**Mus musculus Aldh6a1 Methylmalonate-semialdehyde/malonate-semialdehyde dehydrogenase [acylating], mitochondrial [Q9EQ20] (entries 1 to 241 of 483)**

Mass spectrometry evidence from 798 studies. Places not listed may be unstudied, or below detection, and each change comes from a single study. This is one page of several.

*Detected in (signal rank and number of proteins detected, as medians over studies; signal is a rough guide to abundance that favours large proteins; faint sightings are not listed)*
• kidney tubules [no. 14 of 6100 (2 studies, 11 to 16)]
• kidney [no. 29 of 4600 (29 studies, middle half 21 to 39)]
• adipose tissue [no. 42 of 6500 (1 study)]
• gastric epithelial cells [no. 40 of 4400 (1 study)]
• kidney (Mus musculus with Mouse kidney parvovirus) [no. 31 of 2100 (1 study)]
• gonadal adipose tissue [no. 73 of 6400 (1 study)]
• hepatocytes [no. 55 of 3600 (6 studies, 30 to 470)]
• astrocytes [no. 80 of 6800 (2 studies, 62 to 99)]
• lacrimal gland [no. 39 of 1500 (1 study)]
• stomach [no. 96 of 7700 (3 studies, 84 to 460)]
• brown adipose tissue [no. 68 of 3800 (12 studies, middle half 51 to 83)]
• subcutaneous adipose tissue [no. 99 of 6200 (2 studies, 68 to 130)]
• liver [no. 86 of 4300 (99 studies, middle half 63 to 120)]
• submandibular gland [no. 83 of 3900 (1 study)]
• visceral adipose tissue [no. 110 of 6300 (2 studies, 61 to 160)]
• kidney cortex [no. 61 of 1800 (1 study)]
• subcutaneous white adipose tissue [no. 120 of 6100 (3 studies, 99 to 180)]
• glomeruli [no. 160 of 9700 (1 study)]
• epididymal white adipose tissue [no. 120 of 4800 (5 studies, 64 to 290)]
• brain endothelial cells [no. 110 of 3700 (6 studies, 77 to 550)]
• type II pneumocytes [no. 79 of 1600 (1 study)]
• right ventricle [no. 140 of 4800 (4 studies, 120 to 230)]
• kidney glomerulus [no. 190 of 8800 (1 study)]
• primary hepatocytes [no. 150 of 4900 (2 studies, 100 to 190)]
• left ventricle [no. 140 of 4600 (7 studies, 47 to 240)]
• midbrain [no. 160 of 5100 (1 study)]
• gonadal white adipose tissue [no. 72 of 1000 (1 study)]
• sublingual gland [no. 140 of 3900 (1 study)]
• mini-oocytes [no. 180 of 6000 (1 study)]
• heart infarct border zone [no. 130 of 2900 (1 study)]
• left atrium [no. 180 of 5300 (2 studies, 170 to 200)]
• right atrium [no. 190 of 5500 (2 studies, 170 to 210)]
• gonadal white adipocytes [no. 220 of 7600 (1 study)]
• rectus femoris muscle [no. 130 of 2700 (1 study)]
• glomerulus [no. 170 of 4200 (5 studies, 93 to 420)]
• sperm [no. 180 of 4200 (3 studies, 60 to 240)]
• mesangial cells [no. 160 of 3500 (1 study)]
• alveolar type 2 cells [no. 170 of 3700 (1 study)]
• heart left ventricle [no. 140 of 2500 (8 studies, middle half 130 to 190)]
• muscle-tendon junction [no. 170 of 3400 (1 study)]
• cardiomyocytes [no. 120 of 1600 (4 studies, 85 to 150)]
• heart [no. 180 of 3300 (40 studies, middle half 140 to 210)]
• extensor digitorum longus muscle [no. 190 of 3400 (2 studies, 160 to 220)]
• diaphragm [no. 260 of 6100 (1 study)]
• orthotopic ovarian tumor [no. 100 of 930 (1 study)]
• pancreas [no. 240 of 4800 (4 studies, 59 to 350)]
• thoracic aorta [no. 240 of 4400 (2 studies, 89 to 400)]
• soleus muscle [no. 230 of 3500 (8 studies, middle half 170 to 280)]
• circle of Willis [no. 250 of 4000 (1 study)]
• prostate [no. 240 of 3100 (2 studies, 190 to 280)]
• abscess interface (Mus musculus with Staphylococcus aureus) [no. 210 of 2200 (1 study)]
• skeletal muscle [no. 260 of 3200 (17 studies, middle half 210 to 320)]
• ovary [no. 390 of 6900 (2 studies, 290 to 490)]
• ventral tegmental area [no. 270 of 3200 (1 study)]
• forebrain [no. 330 of 4700 (2 studies, 130 to 520)]
• liver sinusoidal endothelial cells [no. 390 of 6500 (1 study)]
• triceps brachii muscle [no. 220 of 2000 (1 study)]
• thalamus [no. 350 of 5200 (2 studies, 290 to 420)]
• kidney abscess (Mus musculus with Staphylococcus aureus) [no. 240 of 2100 (1 study)]
• testis [no. 360 of 4800 (10 studies, middle half 260 to 520)]
• suprachiasmatic nucleus [no. 210 of 1500 (1 study)]
• aortic root [no. 270 of 2400 (1 study)]
• aorta [no. 290 of 2800 (6 studies, 150 to 480)]
• sciatic nerve [no. 440 of 6400 (5 studies, 380 to 790)]
• flexor digitorum brevis muscle [no. 230 of 1700 (1 study)]
• cortical thymic epithelial cells [no. 310 of 2900 (1 study)]
• gastrocnemius muscle [no. 270 of 2300 (8 studies, middle half 240 to 340)]
• glomerular endothelial cells [no. 370 of 4000 (1 study)]
• muscle [no. 270 of 2200 (2 studies, 260 to 280)]
• corpus callosum [no. 420 of 5100 (2 studies, 400 to 450)]
• lung [no. 420 of 5000 (21 studies, middle half 300 to 530)]
• nucleus pulposus [no. 410 of 4300 (1 study)]
• hippocampal neurons [no. 530 of 7300 (2 studies, 470 to 600)]
• superior mesenteric artery [no. 310 of 2400 (1 study)]
• tibialis anterior muscle [no. 280 of 1900 (4 studies, 220 to 500)]
• trachea [no. 230 of 1300 (1 study)]
• quadriceps muscle [no. 360 of 3100 (3 studies, 180 to 570)]
• olfactory bulb [no. 390 of 3600 (3 studies, 250 to 410)]
• colon epithelium (Mus musculus with Citrobacter rodentium) [no. 520 of 6300 (1 study)]
• brain [no. 450 of 4400 (45 studies, middle half 340 to 560)]
• Paneth cells [no. 460 of 4600 (1 study)]
• late 2-cell embryo [no. 500 of 5200 (2 studies, 460 to 530)]
• hypothalamus [no. 430 of 3900 (9 studies, middle half 310 to 500)]
• Paneth cells (Mus musculus with Salmonella enterica) [no. 470 of 4600 (1 study)]
• aortic arch [no. 310 of 1900 (2 studies, 250 to 370)]
• late 1-cell embryo [no. 510 of 5200 (2 studies, 490 to 530)]
• reprogrammed hepatocytes [no. 440 of 3800 (1 study)]
• pancreatic islets [no. 540 of 5700 (6 studies, 360 to 670)]
• podocytes [no. 540 of 5500 (2 studies, 190 to 890)]
• microglia [no. 560 of 6000 (9 studies, middle half 520 to 660)]
• hippocampus [no. 480 of 4100 (47 studies, middle half 400 to 570)]
• lung fibroblasts [no. 630 of 7100 (1 study)]
• prefrontal cortex [no. 570 of 5600 (4 studies, 410 to 810)]
• frontal cortex [no. 500 of 4200 (3 studies, 420 to 840)]
• mixed forebrain culture [no. 450 of 3300 (1 study)]
• spinal cord stem cell cultures [no. 550 of 4900 (1 study)]
• lung neutrophils [no. 500 of 3800 (1 study)]
• liver endothelial cells [no. 530 of 4100 (1 study)]
• striatum [no. 560 of 4700 (11 studies, middle half 450 to 660)]
• MII oocytes [no. 610 of 5200 (3 studies, 460 to 660)]
• cortical GFP-negative cells [no. 530 of 3900 (2 studies, 460 to 600)]
• skeletal muscle fibers [no. 350 of 1700 (2 studies, 110 to 580)]
• cortex [no. 430 of 2500 (5 studies, 290 to 580)]
• germinal vesicle oocytes [no. 520 of 3800 (2 studies, 320 to 720)]
• large intestine [no. 730 of 7300 (1 study)]
• colon epithelial cells [no. 650 of 5800 (4 studies, 450 to 850)]
• renal proximal tubule cells [no. 390 of 2000 (1 study)]
• cerebral cortex [no. 580 of 4500 (15 studies, middle half 400 to 730)]
• cerebellum [no. 520 of 3600 (11 studies, middle half 390 to 590)]
• medial prefrontal cortex [no. 450 of 2400 (1 study)]
• dentate gyrus [no. 570 of 3800 (2 studies, 270 to 880)]
• dorsal root ganglion [no. 840 of 7900 (3 studies, 270 to 940)]
• hippocampal slice culture [no. 410 of 1800 (1 study)]
• ventral mesencephalon [no. 380 of 1500 (1 study)]
• tendon [no. 540 of 3000 (2 studies, 130 to 940)]
• thymus [no. 880 of 7900 (2 studies, 620 to 1200)]
• intestine [no. 670 of 4500 (3 studies, 410 to 1300)]
• medial forebrain bundle [no. 390 of 1500 (1 study)]
• spinal cord [no. 590 of 3300 (6 studies, 380 to 1000)]
• mammary xenograft tumor (Homo sapiens with Mus musculus) [no. 960 of 8100 (1 study)]
• intestinal crypts [no. 700 of 4100 (1 study)]
• ear dermis [no. 490 of 2000 (1 study)]
• urine [no. 500 of 2000 (1 study)]
• inhibitory forebrain neurons [no. 680 of 3800 (1 study)]
• cecum [no. 730 of 4200 (1 study)]
• full-grown oocytes [no. 640 of 3200 (2 studies, 550 to 740)]
• cortical astrocytes [no. 710 of 3900 (2 studies, 700 to 720)]
• morula [no. 570 of 2400 (4 studies, 490 to 590)]
• splenic red pulp macrophages [no. 930 of 6400 (1 study)]
• motor cortex [no. 530 of 2100 (1 study)]
• neural stem cells [no. 740 of 4000 (3 studies, 200 to 1500)]
• oocytes [no. 530 of 2000 (8 studies, middle half 410 to 710)]
• small intestine epithelium [no. 760 of 4200 (2 studies, 480 to 1000)]
• primary neurons [no. 840 of 5000 (2 studies, 520 to 1200)]
• back skin dermis [no. 520 of 1900 (1 study)]
• intestinal juice [no. 240 of 360 (1 study)]
• cortical cultures [no. 810 of 4200 (1 study)]
• blastocyst [no. 810 of 4200 (5 studies, 710 to 920)]
• forebrain excitatory neurons [no. 860 of 4700 (1 study)]
• skin fibroblasts [no. 920 of 5400 (1 study)]
• cancer-associated fibroblasts [no. 940 of 5500 (1 study)]
• 4-cell embryo [no. 520 of 1700 (4 studies, 450 to 580)]
• lung endothelial cells [no. 380 of 900 (1 study)]
• pancreatic epithelial cells [no. 940 of 5400 (1 study)]
• caudate putamen [no. 500 of 1500 (1 study)]
• 8-cell embryo [no. 570 of 1900 (4 studies, 520 to 680)]
• distal colon [no. 1000 of 6000 (1 study)]
• paw skin [no. 1100 of 6900 (2 studies, 970 to 1200)]
• cochlea [no. 480 of 1300 (1 study)]
• 2-cell embryo [no. 580 of 1800 (2 studies, 550 to 610)]
• proximal colon [no. 1000 of 5900 (1 study)]
• liver-recruited macrophages [no. 920 of 4600 (1 study)]
• jejunum [no. 1000 of 5400 (3 studies, 640 to 1400)]
• lung tumor [no. 970 of 5000 (2 studies, 630 to 1300)]
• dorsal root ganglion macrophages [no. 600 of 1900 (1 study)]
• cortico-hippocampal neurons [no. 870 of 3800 (1 study)]
• neural retina [no. 1100 of 6200 (2 studies, 850 to 1400)]
• neuroblastoma tumor [no. 1300 of 8200 (2 studies, 1200 to 1400)]
• cortical cultures (Mus musculus with Human alphaherpesvirus 1) [no. 930 of 4100 (1 study)]
• Purkinje cells [no. 740 of 2600 (1 study)]
• 1-cell embryo [no. 650 of 2000 (2 studies, 580 to 720)]
• Y1 cells [no. 840 of 3400 (1 study)]
• retina [no. 900 of 3800 (14 studies, middle half 800 to 1100)]
• lymph node fibroblastic reticular cells [no. 780 of 2800 (1 study)]
• skin [no. 760 of 2600 (3 studies, 600 to 970)]
• embryonic cerebral cortex [no. 1200 of 6200 (2 studies, 970 to 1400)]
• EpH4 cells [no. 640 of 1800 (1 study)]
• back skin [no. 920 of 3600 (1 study)]
• nucleus accumbens [no. 630 of 1700 (4 studies, 330 to 850)]
• small mesenteric artery [no. 510 of 1100 (1 study)]
• cortical neurons (Mus musculus with West Nile virus) [no. 1100 of 4800 (1 study)]
• peritoneal macrophages [no. 1300 of 6800 (1 study)]
• cortical neurons [no. 1100 of 5200 (8 studies, middle half 830 to 1400)]
• skeletal muscle endothelial cells [no. 450 of 810 (1 study)]
• heart endothelial cells [no. 460 of 820 (1 study)]
• pelvis [no. 1300 of 6100 (1 study)]
• cardiac outflow tract [no. 1300 of 6200 (1 study)]
• fibroblasts [no. 1500 of 7900 (1 study)]
• 3T3-L1 adipocytes [no. 910 of 3000 (1 study)]
• calvaria [no. 1100 of 4600 (1 study)]
• brainstem [no. 970 of 3300 (1 study)]
• pulmonary artery smooth muscle cells [no. 800 of 2200 (1 study)]
• ileum [no. 1100 of 3800 (2 studies, 800 to 1300)]
• cerebral microvessels [no. 830 of 2300 (1 study)]
• intestinal epithelial cells [no. 1500 of 7300 (1 study)]
• oocytes and preimplantation embryos [no. 900 of 2600 (1 study)]
• metaphase II oocytes [no. 720 of 1600 (1 study)]
• peritoneal mast cells [no. 1200 of 4700 (1 study)]
• colon [no. 1100 of 3400 (11 studies, middle half 880 to 1500)]
• middle cerebral artery [no. 600 of 1100 (1 study)]
• small intestine [no. 1500 of 6000 (2 studies, 960 to 1900)]
• femur [no. 1100 of 3700 (2 studies, 560 to 1700)]
• spleen [no. 1700 of 8100 (7 studies, 880 to 3200)]
• CGR8 cells [no. 1500 of 6000 (1 study)]
• colon (Mus musculus with Citrobacter rodentium) [no. 1300 of 4700 (1 study)]
• dentate gyrus granule cell layer [no. 1200 of 3700 (1 study)]
• forearm bone [no. 1600 of 6400 (1 study)]
• C2C12 myotubes [no. 1300 of 3800 (3 studies, 770 to 1900)]
• NCU10K cells [no. 1200 of 3600 (1 study)]
• bone marrow [no. 1400 of 4400 (4 studies, 490 to 2100)]
• cornea [no. 700 of 1100 (1 study)]
• hippocampal CA pyramidal cell layer [no. 1300 of 3800 (1 study)]
• lens [no. 1200 of 3100 (2 studies, 1100 to 1300)]
• bEnd.3 cells [no. 1600 of 5300 (2 studies)]
• spinal cord neural stem cells [no. 1700 of 5400 (1 study)]
• preosteoclasts [no. 1700 of 5600 (1 study)]
• round spermatids [no. 1800 of 6100 (2 studies, 1700 to 2000)]
• spermatogonia [no. 2000 of 7300 (1 study)]
• embryo head [no. 2000 of 7400 (1 study)]
• cultured microglia [no. 2000 of 7000 (1 study)]
• pericytes [no. 1800 of 5000 (1 study)]
• Th17 cells [no. 2000 of 6000 (1 study)]
• GT1-7 cells [no. 1500 of 3700 (1 study)]
• peritoneal exudate cells [no. 1700 of 4700 (1 study)]
• muscle stem cells [no. 1900 of 5900 (2 studies, 470 to 3400)]
• lineage-negative bone marrow cells [no. 1600 of 4000 (1 study)]
• calvarial osteoblasts [no. 1800 of 4800 (1 study)]
• B16-F10 cells [no. 2200 of 7400 (1 study)]
• AML12 cells [no. 2000 of 5800 (2 studies, 1800 to 2200)]
• hippocampal graft (Homo sapiens with Mus musculus) [no. 2300 of 7600 (1 study)]
• pancreatic cancer organoids [no. 1900 of 5100 (1 study)]
• CD8+ T cells [no. 2200 of 6800 (5 studies, 870 to 3900)]
• embryonic fibroblasts [no. 2100 of 6400 (15 studies, middle half 1600 to 3500)]
• pluripotent stem cells [no. 2200 of 7000 (1 study)]
• colon enterocytes [no. 1000 of 1500 (1 study)]
• T cells [no. 1900 of 5100 (2 studies, 1800 to 2100)]
• MEF cells [no. 2000 of 5100 (1 study)]
• TtT/GF cells [no. 1200 of 2000 (1 study)]
• spleen T cells [no. 1600 of 3300 (1 study)]
• mIMCD-3 cells [no. 2000 of 5100 (2 studies)]
• bone marrow-derived macrophages [no. 2200 of 6100 (9 studies, middle half 1900 to 2500)]
• cultured hippocampal neurons [no. 1900 of 4400 (1 study)]
• intestinal organoids [no. 1900 of 4600 (3 studies, 1700 to 2200)]
• NIH-3T3 cells [no. 2200 of 5700 (5 studies, 1000 to 3800)]
• B16 cells [no. 2200 of 5600 (1 study)]
• forepaw [no. 1700 of 3500 (1 study)]
• blood progenitor cells [no. 2700 of 8300 (1 study)]
• embryo [no. 2200 of 5400 (2 studies, 400 to 3900)]
• bone marrow-derived dendritic cells [no. 1500 of 2600 (1 study)]
• neural progenitor cells [no. 1900 of 4000 (2 studies, 570 to 3200)]
• gastruloids [no. 2200 of 5000 (1 study)]